At5g16150 (Plastidic glucose transporter 4) in Arabidopsis thaliana

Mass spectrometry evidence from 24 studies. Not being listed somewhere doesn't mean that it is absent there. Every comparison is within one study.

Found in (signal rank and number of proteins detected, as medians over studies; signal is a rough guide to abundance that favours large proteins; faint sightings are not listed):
- seed	rank 790 of 7800 (1 study)
- leaf	rank 1300 of 3100 (3 studies, 1200 to 1600)
- seedling	rank 1700 of 4300 (5 studies, 1400 to 4000)
- cell suspension culture	rank 1900 of 4800 (1 study)
- shoot	rank 2200 of 6000 (3 studies, 1400 to 3300)
- root	rank 1900 of 4500 (3 studies, 1400 to 2300)
- cultured cells	rank 2200 of 5100 (2 studies, 1900 to 2400)
- leaf epidermis	rank 1900 of 3700 (1 study)
- leaf epidermis (Arabidopsis thaliana with Fusarium graminearum)	rank 2400 of 3600 (1 study)
- whole plant	rank 4100 of 6500 (3 studies, 2500 to 6700)

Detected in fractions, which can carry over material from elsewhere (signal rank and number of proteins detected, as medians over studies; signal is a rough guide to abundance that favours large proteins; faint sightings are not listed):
- seed, polysomes	rank 630 of 5300 (1 study)
- shoot, thylakoids	rank 760 of 2600 (1 study)

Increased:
- seeds of Arabidopsis thaliana accession Cvi-0 vs seeds of Arabidopsis thaliana accession Col-0 | Cvi-0 vs Col-0, imbibed seeds, polysomal fraction | 3-fold (n=3)

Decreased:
- Arabidopsis thaliana suspension cell cultures | phosphate vs phosphate-starved | 2-fold (n=4)
- seedlings of Arabidopsis thaliana Col-0 | gun1-101 clpc1 double mutant (20 days) vs wild type (11 days) | 1.7-fold (n=3)
- Arabidopsis thaliana plants | nitrogen starvation vs control with nitrogen, in atg5 knockout | 1.8-fold (n=4)
- Arabidopsis thaliana plants | nitrogen starvation vs control with nitrogen, in atg7 knockout | 2.3-fold (n=4)
- Arabidopsis thaliana plants | nitrogen starvation vs control with nitrogen, in atg8 nine-gene mutant | 2-fold (n=4)

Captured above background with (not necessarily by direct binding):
- streptavidin pull-downs from 10-day-old Arabidopsis thaliana seedlings | ACINUS-TurboID vs TurboID-YFP control | quantified only in ACINUS-TurboID (n=3)
- streptavidin pull-downs from biotin-treated Arabidopsis thaliana seedlings expressing TurboID fusions | ACINUS ΔRSB-TurboID pull-down vs YFP-TurboID control | 2.1-fold (n=3)